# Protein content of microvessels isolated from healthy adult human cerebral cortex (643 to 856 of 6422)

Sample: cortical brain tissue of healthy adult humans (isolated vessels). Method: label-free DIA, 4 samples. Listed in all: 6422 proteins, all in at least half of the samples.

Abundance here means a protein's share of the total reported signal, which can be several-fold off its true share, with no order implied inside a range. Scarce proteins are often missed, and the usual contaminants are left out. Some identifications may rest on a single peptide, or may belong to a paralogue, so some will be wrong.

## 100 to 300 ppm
ACOT9 (Acyl-coenzyme A thioesterase 9, mitochondrial) [Q9Y305]; ACTR2 (Actin-related protein 2) [P61160]; ADAM10 (Disintegrin and metalloproteinase domain-containing protein 10) [O14672]; AGPAT1 (1-acyl-sn-glycerol-3-phosphate acyltransferase alpha) [Q99943]; ALDH5A1 (Succinate-semialdehyde dehydrogenase, mitochondrial) [P51649]; ANXA4 (Annexin A4) [P09525]; APOB (Apolipoprotein B-100) [P04114]; ARCN1 (Coatomer subunit delta) [P48444]; ARHGDIA (Rho GDP-dissociation inhibitor 1) [P52565]; ARL8B (ADP-ribosylation factor-like protein 8B) [Q9NVJ2]; ASPH (Aspartyl/asparaginyl beta-hydroxylase) [Q12797]; ATP5PB (ATP synthase peripheral stalk subunit b, mitochondrial) [P24539]; ATP5PD (ATP synthase peripheral stalk subunit d, mitochondrial) [O75947]; ATP6V0A1 (V-type proton ATPase 116 kDa subunit a 1) [Q93050]; BIN1 (Myc box-dependent-interacting protein 1) [O00499]; C4BPA (C4b-binding protein alpha chain) [P04003]; CA2 (Carbonic anhydrase 2) [P00918]; CAPN1 (Calpain-1 catalytic subunit) [P07384]; CAPZB (F-actin-capping protein subunit beta) [P47756]; CD63 (CD63 antigen) [P08962]; CHCHD3 (MICOS complex subunit MIC19) [Q9NX63]; CISD2 (CDGSH iron-sulfur domain-containing protein 2) [Q8N5K1]; CKMT1A (Creatine kinase U-type, mitochondrial) [P12532]; CKMT2 (Creatine kinase S-type, mitochondrial) [P17540]; CLTB (Clathrin light chain B) [P09497]; CNDP2 (Cytosolic non-specific dipeptidase) [Q96KP4].
COMT (Catechol O-methyltransferase) [P21964]; CORO1C (Coronin-1C) [Q9ULV4]; COX5A (Cytochrome c oxidase subunit 5A, mitochondrial) [P20674]; CPNE3 (Copine-3) [O75131]; CRMP1 (Dihydropyrimidinase-related protein 1) [Q14194]; CSNK2B (Casein kinase II subunit beta) [P67870]; CTNNA1 (Catenin alpha-1) [P35221]; CTNNA2 (Catenin alpha-2) [P26232]; CTNNB1 (Catenin beta-1) [P35222]; CTTN (Src substrate cortactin) [Q14247]; CYB5B (Cytochrome b5 type B) [O43169]; CYB5R1 (NADH-cytochrome b5 reductase 1) [Q9UHQ9]; CYFIP1 (Cytoplasmic FMR1-interacting protein 1) [Q7L576]; DAG1 (Dystroglycan 1) [Q14118]; DCTN2 (Dynactin subunit 2) [Q13561]; DHRS4 (Dehydrogenase/reductase SDR family member 4) [Q9BTZ2]; DLAT (Dihydrolipoyllysine-residue acetyltransferase component of pyruvate dehydrogenase complex, mitochondrial) [P10515]; DNAJA2 (DnaJ homolog subfamily A member 2) [O60884]; DPP7 (Dipeptidyl peptidase 2) [Q9UHL4]; DYNC1I2 (Cytoplasmic dynein 1 intermediate chain 2) [Q13409]; ECI2 (Enoyl-CoA delta isomerase 2) [O75521]; EIF3B (Eukaryotic translation initiation factor 3 subunit B) [P55884]; EIF4A2 (Eukaryotic initiation factor 4A-II) [Q14240]; EIF4A3 (Eukaryotic initiation factor 4A-III) [P38919]; EIF4H (Eukaryotic translation initiation factor 4H) [Q15056]; ELAVL2 (ELAV-like protein 2) [Q12926].
ELAVL4 (ELAV-like protein 4) [P26378]; EMC1 (ER membrane protein complex subunit 1) [Q8N766]; ENG (Endoglin) [P17813]; ERGIC1 (Endoplasmic reticulum-Golgi intermediate compartment protein 1) [Q969X5]; ERMP1 (Endoplasmic reticulum metallopeptidase 1) [Q7Z2K6]; ERP29 (Endoplasmic reticulum resident protein 29) [P30040]; ETHE1 (Persulfide dioxygenase ETHE1, mitochondrial) [O95571]; F13A1 (Coagulation factor XIII A chain) [P00488]; FABP5 (Fatty acid-binding protein 5) [Q01469]; FAM120A (Constitutive coactivator of PPAR-gamma-like protein 1) [Q9NZB2]; FN1 (Fibronectin) [P02751]; FSCN1 (Fascin) [Q16658]; FUS (RNA-binding protein FUS) [P35637]; GET3 (ATPase GET3) [O43681]; GLG1 (Golgi apparatus protein 1) [Q92896]; GLIPR2 (Golgi-associated plant pathogenesis-related protein 1) [Q9H4G4]; GLUL (Glutamine synthetase) [P15104]; GNB4 (Guanine nucleotide-binding protein subunit beta-4) [Q9HAV0]; GPD2 (Glycerol-3-phosphate dehydrogenase, mitochondrial) [P43304]; H1-10 (Histone H1.10) [Q92522]; HACD3 (Very-long-chain (3R)-3-hydroxyacyl-CoA dehydratase 3) [Q9P035]; HIBADH (3-hydroxyisobutyrate dehydrogenase, mitochondrial) [P31937]; HMGA1 (High mobility group protein HMG-I/HMG-Y) [P17096]; HNRNPH1 (Heterogeneous nuclear ribonucleoprotein H) [P31943]; HPCAL1 (Hippocalcin-like protein 1) [P37235]; HSD11B1 (11-beta-hydroxysteroid dehydrogenase 1) [P28845].
HSDL2 (Hydroxysteroid dehydrogenase-like protein 2) [Q6YN16]; HSPA12A (Heat shock 70 kDa protein 12A) [O43301]; HSPA2 (Heat shock-related 70 kDa protein 2) [P54652]; HYOU1 (Hypoxia up-regulated protein 1) [Q9Y4L1]; IBA57 (Iron-sulfur cluster assembly factor IBA57, mitochondrial) [Q5T440]; IGLC2/IGLC3 (Immunoglobulin lambda constant 2) [P0DOY2]; IGLL5 (Immunoglobulin lambda-like polypeptide 5) [B9A064]; IQGAP1 (Ras GTPase-activating-like protein IQGAP1) [P46940]; ITGA3 (Integrin alpha-3) [P26006]; ITGAV (Integrin alpha-V) [P06756]; ITGB5 (Integrin beta-5) [P18084]; KHDRBS1 (KH domain-containing, RNA-binding, signal transduction-associated protein 1) [Q07666]; KHDRBS3 (KH domain-containing, RNA-binding, signal transduction-associated protein 3) [O75525]; KRAS (GTPase KRas) [P01116]; LBR (Delta(14)-sterol reductase LBR) [Q14739]; LIMS1 (LIM and senescent cell antigen-like-containing domain protein 1) [P48059]; LMAN1 (Protein ERGIC-53) [P49257]; LRRC59 (Leucine-rich repeat-containing protein 59) [Q96AG4]; LY6H (Lymphocyte antigen 6H) [O94772]; MAP1LC3A (Microtubule-associated protein 1 light chain 3 alpha) [Q9H492]; MAPK15 (Mitogen-activated protein kinase 15) [Q8TD08]; MAPT (Microtubule-associated protein tau) [P10636]; MFGE8 (Lactadherin) [Q08431]; MGLL (Monoglyceride lipase) [Q99685]; MLEC (Malectin) [Q14165]; MTCH2 (Mitochondrial carrier homolog 2) [Q9Y6C9].
MYADM (Myeloid-associated differentiation marker) [Q96S97]; MYO1C (Unconventional myosin-Ic) [O00159]; NCKAP1 (Nck-associated protein 1) [Q9Y2A7]; NDUFA12 (NADH dehydrogenase [ubiquinone] 1 alpha subcomplex subunit 12) [Q9UI09]; NDUFA4 (Cytochrome c oxidase subunit NDUFA4) [O00483]; NDUFA8 (NADH dehydrogenase [ubiquinone] 1 alpha subcomplex subunit 8) [P51970]; NDUFA9 (NADH dehydrogenase [ubiquinone] 1 alpha subcomplex subunit 9, mitochondrial) [Q16795]; NDUFB3 (NADH dehydrogenase [ubiquinone] 1 beta subcomplex subunit 3) [O43676]; NDUFB6 (NADH dehydrogenase [ubiquinone] 1 beta subcomplex subunit 6) [O95139]; NDUFS2 (NADH dehydrogenase [ubiquinone] iron-sulfur protein 2, mitochondrial) [O75306]; NDUFS7 (NADH dehydrogenase [ubiquinone] iron-sulfur protein 7, mitochondrial) [O75251]; NDUFV1 (NADH dehydrogenase [ubiquinone] flavoprotein 1, mitochondrial) [P49821]; NHERF1 (Na(+)/H(+) exchange regulatory cofactor NHE-RF1) [O14745]; NID2 (Nidogen-2) [Q14112]; NME2 (Nucleoside diphosphate kinase B) [P22392]; NPTN (Neuroplastin) [Q9Y639]; NTM (Neurotrimin) [Q9P121]; NTN4 (Netrin-4) [Q9HB63]; NUP133 (Nuclear pore complex protein Nup133) [Q8WUM0]; NUP205 (Nuclear pore complex protein Nup205) [Q92621]; NUP210 (Nuclear pore membrane glycoprotein 210) [Q8TEM1]; OCLN (Occludin) [Q16625]; OPA1 (Dynamin-like GTPase OPA1, mitochondrial) [O60313]; PA2G4 (Proliferation-associated protein 2G4) [Q9UQ80]; PACSIN1 (Protein kinase C and casein kinase substrate in neurons protein 1) [Q9BY11]; PAFAH1B1 (Platelet-activating factor acetylhydrolase IB subunit beta) [P43034].
PDCD6IP (Programmed cell death 6-interacting protein) [Q8WUM4]; PDLIM7 (PDZ and LIM domain protein 7) [Q9NR12]; PFN2 (Profilin-2) [P35080]; PLAT (Tissue-type plasminogen activator) [P00750]; PLSCR3 (Phospholipid scramblase 3) [Q9NRY6]; POTEI (POTE ankyrin domain family member I) [P0CG38]; PPP1CA (Serine/threonine-protein phosphatase PP1-alpha catalytic subunit) [P62136]; PPP2CA (Serine/threonine-protein phosphatase 2A catalytic subunit alpha isoform) [P67775]; PPP2R1A (Serine/threonine-protein phosphatase 2A 65 kDa regulatory subunit A alpha isoform) [P30153]; PRDX4 (Peroxiredoxin-4) [Q13162]; PRNP (Major prion protein) [P04156]; PSMC1 (26S proteasome regulatory subunit 4) [P62191]; PTPRZ1 (Receptor-type tyrosine-protein phosphatase zeta) [P23471]; PYGB (Glycogen phosphorylase, brain form) [P11216]; PYGM (Glycogen phosphorylase, muscle form) [P11217]; RAP2B (Ras-related protein Rap-2b) [P61225]; RBBP4 (Histone-binding protein RBBP4) [Q09028]; RHOB (Rho-related GTP-binding protein RhoB) [P62745]; RPL18 (Large ribosomal subunit protein eL18) [Q07020]; RPL19 (Large ribosomal subunit protein eL19) [P84098]; RPL23 (Large ribosomal subunit protein uL14) [P62829]; RPL26 (Large ribosomal subunit protein uL24) [P61254]; RPL31 (Large ribosomal subunit protein eL31) [P62899]; RPL35A (Large ribosomal subunit protein eL33) [P18077]; RPL5 (Large ribosomal subunit protein uL18) [P46777]; RPS19 (Small ribosomal subunit protein eS19) [P39019].
RPS23 (Small ribosomal subunit protein uS12) [P62266]; RPS8 (Small ribosomal subunit protein eS8) [P62241]; RTN1 (Reticulon-1) [Q16799]; SEC22B (Vesicle-trafficking protein SEC22b) [O75396]; SEC61B (Protein transport protein Sec61 subunit beta) [P60468]; SEC63 (Translocation protein SEC63 homolog) [Q9UGP8]; SELENBP1 (Methanethiol oxidase) [Q13228]; SEPTIN8 (Septin-8) [Q92599]; SERPINA1 (Alpha-1-antitrypsin) [P01009]; SERPINC1 (Antithrombin-III) [P01008]; SFXN1 (Sideroflexin-1) [Q9H9B4]; SFXN3 (Sideroflexin-3) [Q9BWM7]; SIPA1 (Signal-induced proliferation-associated protein 1) [Q96FS4]; SIRT2 (NAD-dependent protein deacetylase sirtuin-2) [Q8IXJ6]; SLC12A7 (Solute carrier family 12 member 7) [Q9Y666]; SLC1A3 (Excitatory amino acid transporter 1) [P43003]; SLC20A2 (Sodium-dependent phosphate transporter 2) [Q08357]; SLC25A13 (Electrogenic aspartate/glutamate antiporter SLC25A13, mitochondrial) [Q9UJS0]; SLC2A3 (Solute carrier family 2, facilitated glucose transporter member 3) [P11169]; SLC38A5 (Sodium-coupled neutral amino acid transporter 5) [Q8WUX1]; SLC6A1 (Sodium- and chloride-dependent GABA transporter 1) [P30531]; SNCA (Alpha-synuclein) [P37840]; SNRPB (Small nuclear ribonucleoprotein-associated proteins B and B') [P14678]; SNRPB2 (U2 small nuclear ribonucleoprotein B'') [P08579]; SNRPD2 (Small nuclear ribonucleoprotein Sm D2) [P62316]; SNTB2 (Beta-2-syntrophin) [Q13425].
SORBS3 (Vinexin) [O60504]; SPCS3 (Signal peptidase complex subunit 3) [P61009]; SPTA1 (Spectrin alpha chain, erythrocytic 1) [P02549]; SSPN (Sarcospan) [Q14714]; SSR4 (Translocon-associated protein subunit delta) [P51571]; STIP1 (Stress-induced-phosphoprotein 1) [P31948]; STX1B (Syntaxin-1B) [P61266]; SYNCRIP (Heterogeneous nuclear ribonucleoprotein Q) [O60506]; SYNGR3 (Synaptogyrin-3) [O43761]; TAP1 (Antigen peptide transporter 1) [Q03518]; TAP2 (Antigen peptide transporter 2) [Q03519]; TESC (Calcineurin B homologous protein 3) [Q96BS2]; THRAP3 (Thyroid hormone receptor-associated protein 3) [Q9Y2W1]; TM9SF2 (Transmembrane 9 superfamily member 2) [Q99805]; TM9SF3 (Transmembrane 9 superfamily member 3) [Q9HD45]; TMEM123 (Porimin) [Q8N131]; TMEM205 (Transmembrane protein 205) [Q6UW68]; TMEM231 (Transmembrane protein 231) [Q9H6L2]; TMEM245 (Transmembrane protein 245) [Q9H330]; TMX3 (Protein disulfide-isomerase TMX3) [Q96JJ7]; TOR1AIP1 (Torsin-1A-interacting protein 1) [Q5JTV8]; TPPP (Tubulin polymerization-promoting protein) [O94811]; TRAM1 (Translocating chain-associated membrane protein 1) [Q15629]; TRAP1 (Heat shock protein 75 kDa, mitochondrial) [Q12931]; TSPAN9 (Tetraspanin-9) [O75954]; U2AF1 (Splicing factor U2AF 35 kDa subunit) [Q01081].
UGP2 (UTP--glucose-1-phosphate uridylyltransferase) [Q16851]; UGT8 (2-hydroxyacylsphingosine 1-beta-galactosyltransferase) [Q16880]; VPS33A (Vacuolar protein sorting-associated protein 33A) [Q96AX1]; WDR3 (WD repeat-containing protein 3) [Q9UNX4]; YWHAB (14-3-3 protein beta/alpha) [P31946]; YWHAH (14-3-3 protein eta) [Q04917].